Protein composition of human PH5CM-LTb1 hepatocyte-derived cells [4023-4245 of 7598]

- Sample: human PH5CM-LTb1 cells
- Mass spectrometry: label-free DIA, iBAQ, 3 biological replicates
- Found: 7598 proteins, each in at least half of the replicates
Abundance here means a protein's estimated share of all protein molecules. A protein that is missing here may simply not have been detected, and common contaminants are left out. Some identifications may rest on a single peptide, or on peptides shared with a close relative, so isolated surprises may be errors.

- ARIH1 (E3 ubiquitin-protein ligase ARIH1); 7 ppm
- AP3S2 (AP-3 complex subunit sigma-2); 7 ppm
- MAPRE3 (Microtubule-associated protein RP/EB family member 3); 7 ppm
- CMTM6 (CKLF-like MARVEL transmembrane domain-containing protein 6); 7 ppm
- IGF2 (Insulin-like growth factor 2); 7 ppm
- DTX3L (E3 ubiquitin-protein ligase DTX3L); 7 ppm
- MAPK1IP1L (MAPK-interacting and spindle-stabilizing protein-like); 7 ppm
- PUDP (Pseudouridine-5'-phosphatase); 7 ppm
- CD320 (CD320 antigen); 7 ppm
- PAAF1 (Proteasomal ATPase-associated factor 1); 7 ppm
- SMAD4 (Mothers against decapentaplegic homolog 4); 7 ppm
- PPFIBP1 (Liprin-beta-1); 7 ppm
- PALS1 (Protein PALS1); 7 ppm
- ABCB10 (ATP-binding cassette sub-family B member 10, mitochondrial); 7 ppm
- RIOK1 (Serine/threonine-protein kinase RIO1); 7 ppm
- AFTPH (Aftiphilin); 7 ppm
- C5orf24 (UPF0461 protein C5orf24); 7 ppm
- PRORP (Mitochondrial ribonuclease P catalytic subunit); 7 ppm
- PCM1 (Pericentriolar material 1 protein); 7 ppm
- STX16 (Syntaxin-16); 6.9 ppm
- ATP13A1 (Endoplasmic reticulum transmembrane helix translocase); 6.9 ppm
- WASHC5 (WASH complex subunit 5); 6.9 ppm
- PPP4R3A (Serine/threonine-protein phosphatase 4 regulatory subunit 3A); 6.9 ppm
- URGCP (Up-regulator of cell proliferation); 6.9 ppm
- ZMAT2 (Zinc finger matrin-type protein 2); 6.9 ppm
- CD81 (CD81 antigen); 6.9 ppm
- DSN1 (Kinetochore-associated protein DSN1 homolog); 6.9 ppm
- PIK3C3 (Phosphatidylinositol 3-kinase catalytic subunit type 3); 6.9 ppm
- PLXNB2 (Plexin-B2); 6.9 ppm
- TRMT1L (tRNA (guanine(27)-N(2))-dimethyltransferase); 6.9 ppm
- PNMA1 (Paraneoplastic antigen Ma1); 6.9 ppm
- ALG2 (Alpha-1,3/1,6-mannosyltransferase ALG2); 6.9 ppm
- EARS2 (Nondiscriminating glutamyl-tRNA synthetase EARS2, mitochondrial); 6.9 ppm
- ATE1 (Arginyl-tRNA--protein transferase 1); 6.9 ppm
- TMF1 (TATA element modulatory factor); 6.9 ppm
- SRGAP2 (SLIT-ROBO Rho GTPase-activating protein 2); 6.9 ppm
- BCL7C (B-cell CLL/lymphoma 7 protein family member C); 6.9 ppm
- MTG1 (Mitochondrial ribosome-associated GTPase 1); 6.9 ppm
- TMX3 (Protein disulfide-isomerase TMX3); 6.9 ppm
- KIF1C (Kinesin-like protein KIF1C); 6.9 ppm
- HIP1 (Huntingtin-interacting protein 1); 6.9 ppm
- GALE (UDP-glucose 4-epimerase); 6.8 ppm
- STAMBP (STAM-binding protein); 6.8 ppm
- EXOC8 (Exocyst complex component 8); 6.8 ppm
- DENND1A (DENN domain-containing protein 1A); 6.8 ppm
- PPIL2 (RING-type E3 ubiquitin-protein ligase PPIL2); 6.8 ppm
- ASAH1 (Acid ceramidase); 6.8 ppm
- CTSC (Dipeptidyl peptidase 1); 6.8 ppm
- ZNF281 (Zinc finger protein 281); 6.8 ppm
- NOM1 (Nucleolar MIF4G domain-containing protein 1); 6.8 ppm
- RBIS (Ribosomal biogenesis factor); 6.8 ppm
- TPRG1L (Tumor protein p63-regulated gene 1-like protein); 6.8 ppm
- YIPF6 (Protein YIPF6); 6.8 ppm
- FUT8 (Alpha-(1,6)-fucosyltransferase); 6.8 ppm
- HTATSF1 (17S U2 SnRNP complex component HTATSF1); 6.8 ppm
- CDK5RAP1 (Mitochondrial tRNA methylthiotransferase CDK5RAP1); 6.7 ppm
- ARAF (Serine/threonine-protein kinase A-Raf); 6.7 ppm
- TMEM201 (Transmembrane protein 201); 6.7 ppm
- KIF13B (Kinesin-like protein KIF13B); 6.7 ppm
- IRF2BPL (Probable E3 ubiquitin-protein ligase IRF2BPL); 6.7 ppm
- TOM1 (Target of Myb1 membrane trafficking protein); 6.7 ppm
- WDR6 (tRNA (34-2'-O)-methyltransferase regulator WDR6); 6.7 ppm
- DTNBP1 (Dysbindin); 6.7 ppm
- MAN2C1 (Alpha-mannosidase 2C1); 6.7 ppm
- HAUS6 (HAUS augmin-like complex subunit 6); 6.7 ppm
- CNNM3 (Metal transporter CNNM3); 6.7 ppm
- ORMDL3 (ORM1-like protein 3); 6.7 ppm
- PAXBP1 (PAX3- and PAX7-binding protein 1); 6.7 ppm
- BPGM (Bisphosphoglycerate mutase); 6.7 ppm
- NUP188 (Nucleoporin NUP188); 6.7 ppm
- ZNF512 (Zinc finger protein 512); 6.7 ppm
- HDAC7 (Histone deacetylase 7); 6.7 ppm
- MKRN2 (E3 ubiquitin-protein ligase makorin-2); 6.7 ppm
- ARRB1 (Beta-arrestin-1); 6.7 ppm
- WDFY1 (WD repeat and FYVE domain-containing protein 1); 6.7 ppm
- CUEDC2 (CUE domain-containing protein 2); 6.7 ppm
- MED24 (Mediator of RNA polymerase II transcription subunit 24); 6.7 ppm
- SCML2 (Sex comb on midleg-like protein 2); 6.7 ppm
- UBL7 (Ubiquitin-like protein 7); 6.7 ppm
- C12orf57 (Protein C10); 6.7 ppm
- SMARCA2 (SWI/SNF-related matrix-associated actin-dependent regulator of chromatin subfamily A member 2); 6.6 ppm
- CSTF2T (Cleavage stimulation factor subunit 2 tau variant); 6.6 ppm
- TASOR (Protein TASOR); 6.6 ppm
- COIL (Coilin); 6.6 ppm
- GPN3 (GPN-loop GTPase 3); 6.6 ppm
- LGALSL (Galectin-related protein); 6.6 ppm
- POP4 (Ribonuclease P protein subunit p29); 6.6 ppm
- THOC5 (THO complex subunit 5); 6.6 ppm
- CTU2 (Cytoplasmic tRNA 2-thiolation protein 2); 6.6 ppm
- CNPY3 (Protein canopy homolog 3); 6.6 ppm
- EXOC1 (Exocyst complex component 1); 6.6 ppm
- CYBA (Cytochrome b-245 light chain); 6.6 ppm
- PTDSS1 (Phosphatidylserine synthase 1); 6.6 ppm
- KXD1 (KxDL motif-containing protein 1); 6.6 ppm
- BRAP (BRCA1-associated protein); 6.6 ppm
- CA13 (Carbonic anhydrase 13); 6.6 ppm
- PKP3 (Plakophilin-3); 6.6 ppm
- NFKBIB (NF-kappa-B inhibitor beta); 6.6 ppm
- DHRS7 (Dehydrogenase/reductase SDR family member 7); 6.5 ppm
- EMC10 (ER membrane protein complex subunit 10); 6.5 ppm
- TRIM47 (E3 ubiquitin-protein ligase TRIM47); 6.5 ppm
- ARL6IP1 (ADP-ribosylation factor-like protein 6-interacting protein 1); 6.5 ppm
- SPRYD4 (SPRY domain-containing protein 4); 6.5 ppm
- BAIAP2L1 (BAR/IMD domain-containing adapter protein 2-like 1); 6.5 ppm
- GTF2H3 (General transcription factor IIH subunit 3); 6.5 ppm
- EPS8 (Epidermal growth factor receptor kinase substrate 8); 6.5 ppm
- ACP2 (Lysosomal acid phosphatase); 6.5 ppm
- RIPK2 (Receptor-interacting serine/threonine-protein kinase 2); 6.5 ppm
- COX7C (Cytochrome c oxidase subunit 7C, mitochondrial); 6.5 ppm
- ANKRD46 (Ankyrin repeat domain-containing protein 46); 6.5 ppm
- ACSS2 (Acetyl-coenzyme A synthetase, cytoplasmic); 6.5 ppm
- IFRD1 (Interferon-related developmental regulator 1); 6.5 ppm
- GGA3 (ADP-ribosylation factor-binding protein GGA3); 6.5 ppm
- CHAC2 (Glutathione-specific gamma-glutamylcyclotransferase 2); 6.5 ppm
- YEATS4 (YEATS domain-containing protein 4); 6.5 ppm
- GMEB2 (Glucocorticoid modulatory element-binding protein 2); 6.5 ppm
- GTF3C1 (General transcription factor 3C polypeptide 1); 6.5 ppm
- MED16 (Mediator of RNA polymerase II transcription subunit 16); 6.5 ppm
- MICALL1 (MICAL-like protein 1); 6.5 ppm
- TBC1D10B (TBC1 domain family member 10B); 6.5 ppm
- GIT2 (ARF GTPase-activating protein GIT2); 6.5 ppm
- SYDE1 (Rho GTPase-activating protein SYDE1); 6.4 ppm
- PIK3C2A (Phosphatidylinositol 4-phosphate 3-kinase C2 domain-containing subunit alpha); 6.4 ppm
- DHX57 (Putative ATP-dependent RNA helicase DHX57); 6.4 ppm
- MYLK (Myosin light chain kinase, smooth muscle); 6.4 ppm
- KIAA2013 (Uncharacterized protein KIAA2013); 6.4 ppm
- TSR2 (Pre-rRNA-processing protein TSR2 homolog); 6.4 ppm
- EFL1 (Elongation factor-like GTPase 1); 6.4 ppm
- ZFP91 (E3 ubiquitin-protein ligase ZFP91); 6.4 ppm
- C1orf43 (Protein C1orf43); 6.4 ppm
- S100A16 (Protein S100-A16); 6.4 ppm
- NDRG2 (Protein NDRG2); 6.4 ppm
- RBM6 (RNA-binding protein 6); 6.4 ppm
- APP (Amyloid-beta precursor protein); 6.4 ppm
- ARL15 (ADP-ribosylation factor-like protein 15); 6.4 ppm
- GEMIN7 (Gem-associated protein 7); 6.4 ppm
- SCPEP1 (Retinoid-inducible serine carboxypeptidase); 6.4 ppm
- PDZD11 (PDZ domain-containing protein 11); 6.4 ppm
- TBC1D17 (TBC1 domain family member 17); 6.4 ppm
- DSCC1 (Sister chromatid cohesion protein DCC1); 6.4 ppm
- COL18A1 (Collagen alpha-1(XVIII) chain); 6.3 ppm
- MYO6 (Unconventional myosin-VI); 6.3 ppm
- BUB1 (Mitotic checkpoint serine/threonine-protein kinase BUB1); 6.3 ppm
- MSTO1 (Protein misato homolog 1); 6.3 ppm
- ERI3 (ERI1 exoribonuclease 3); 6.3 ppm
- SOX13 (Transcription factor SOX-13); 6.3 ppm
- PIGS (GPI-anchor transamidase component PIGS); 6.3 ppm
- SIPA1 (Signal-induced proliferation-associated protein 1); 6.3 ppm
- SELENOF (Selenoprotein F); 6.3 ppm
- ICMT (Protein-S-isoprenylcysteine O-methyltransferase); 6.3 ppm
- AURKAIP1 (Small ribosomal subunit protein mS38); 6.3 ppm
- ACTMAP (Actin maturation protease); 6.3 ppm
- ZNHIT6 (Box C/D snoRNA protein 1); 6.3 ppm
- CCDC102A (Coiled-coil domain-containing protein 102A); 6.3 ppm
- NUMBL (Numb-like protein); 6.3 ppm
- B4GALT1 (Beta-1,4-galactosyltransferase 1); 6.3 ppm
- CCDC51 (Mitochondrial potassium channel); 6.3 ppm
- DEGS1 (Sphingolipid delta(4)-desaturase DES1); 6.3 ppm
- GPAA1 (GPI-anchor transamidase component GPAA1); 6.3 ppm
- PBRM1 (Protein polybromo-1); 6.3 ppm
- ZC2HC1A (Zinc finger C2HC domain-containing protein 1A); 6.3 ppm
- CDC42EP3 (Cdc42 effector protein 3); 6.3 ppm
- VAC14 (Protein VAC14 homolog); 6.3 ppm
- LRWD1 (Leucine-rich repeat and WD repeat-containing protein 1); 6.3 ppm
- ALAD (Delta-aminolevulinic acid dehydratase); 6.3 ppm
- IVNS1ABP (Influenza virus NS1A-binding protein); 6.3 ppm
- SLC44A2 (Choline transporter-like protein 2); 6.3 ppm
- MED1 (Mediator of RNA polymerase II transcription subunit 1); 6.3 ppm
- CRYZL1 (Quinone oxidoreductase-like protein 1); 6.3 ppm
- PTDSS2 (Phosphatidylserine synthase 2); 6.2 ppm
- MSRB3 (Methionine-R-sulfoxide reductase B3); 6.2 ppm
- CEP43 (Centrosomal protein 43); 6.2 ppm
- POGZ (Pogo transposable element with ZNF domain); 6.2 ppm
- COQ8A (Atypical kinase COQ8A, mitochondrial); 6.2 ppm
- RLIG1 (RNA ligase 1); 6.2 ppm
- FOXK2 (Forkhead box protein K2); 6.2 ppm
- CNIH4 (Protein cornichon homolog 4); 6.2 ppm
- CANT1 (Soluble calcium-activated nucleotidase 1); 6.2 ppm
- SNX9 (Sorting nexin-9); 6.2 ppm
- C2CD5 (C2 domain-containing protein 5); 6.2 ppm
- NDUFB7 (NADH dehydrogenase [ubiquinone] 1 beta subcomplex subunit 7); 6.2 ppm
- PLSCR3 (Phospholipid scramblase 3); 6.2 ppm
- MTRR (Methionine synthase reductase); 6.2 ppm
- VPS11 (Vacuolar protein sorting-associated protein 11 homolog); 6.2 ppm
- CWC22 (Pre-mRNA-splicing factor CWC22 homolog); 6.2 ppm
- IPO8 (Importin-8); 6.2 ppm
- ICE2 (Little elongation complex subunit 2); 6.1 ppm
- MTR (Methionine synthase); 6.1 ppm
- EXOC5 (Exocyst complex component 5); 6.1 ppm
- GOLM2 (Protein GOLM2); 6.1 ppm
- ELOVL5 (Very long chain fatty acid elongase 5); 6.1 ppm
- LCLAT1 (Lysocardiolipin acyltransferase 1); 6.1 ppm
- CD151 (CD151 antigen); 6.1 ppm
- LDLR (Low-density lipoprotein receptor); 6.1 ppm
- BCS1L (Mitochondrial chaperone BCS1); 6.1 ppm
- GOLGA3 (Golgin subfamily A member 3); 6.1 ppm
- GATAD1 (GATA zinc finger domain-containing protein 1); 6.1 ppm
- GDAP2 (Ganglioside-induced differentiation-associated protein 2); 6.1 ppm
- WDR76 (WD repeat-containing protein 76); 6.1 ppm
- POLR3D (DNA-directed RNA polymerase III subunit RPC4); 6.1 ppm
- AGPAT1 (1-acyl-sn-glycerol-3-phosphate acyltransferase alpha); 6.1 ppm
- ODR4 (Protein odr-4 homolog); 6.1 ppm
- BABAM1 (BRISC and BRCA1-A complex member 1); 6.1 ppm
- CRABP2 (Cellular retinoic acid-binding protein 2); 6.1 ppm
- XRN1 (5'-3' exoribonuclease 1); 6.1 ppm
- TIMM8B (Mitochondrial import inner membrane translocase subunit Tim8 B); 6 ppm
- PLEKHA2 (Pleckstrin homology domain-containing family A member 2); 6 ppm
- HMGN2 (Non-histone chromosomal protein HMG-17); 6 ppm
- RRM2B (Ribonucleoside-diphosphate reductase subunit M2 B); 6 ppm
- CLCN7 (H(+)/Cl(-) exchange transporter 7); 6 ppm
- COG5 (Conserved oligomeric Golgi complex subunit 5); 6 ppm
- MYEF2 (Myelin expression factor 2); 6 ppm
- INTS10 (Integrator complex subunit 10); 6 ppm
- MTFR1 (Mitochondrial fission regulator 1); 6 ppm
- TRADD (Tumor necrosis factor receptor type 1-associated DEATH domain protein); 6 ppm
- TCF12 (Transcription factor 12); 6 ppm
- EPB41L1 (Band 4.1-like protein 1); 6 ppm
- ANKRD17 (Ankyrin repeat domain-containing protein 17); 6 ppm
- ENDOG (Endonuclease G, mitochondrial); 6 ppm
- EPN2 (Epsin-2); 6 ppm
- TRIM33 (E3 ubiquitin-protein ligase TRIM33); 6 ppm
- ERBB2 (Receptor tyrosine-protein kinase erbB-2); 6 ppm
- SMG8 (Nonsense-mediated mRNA decay factor SMG8); 6 ppm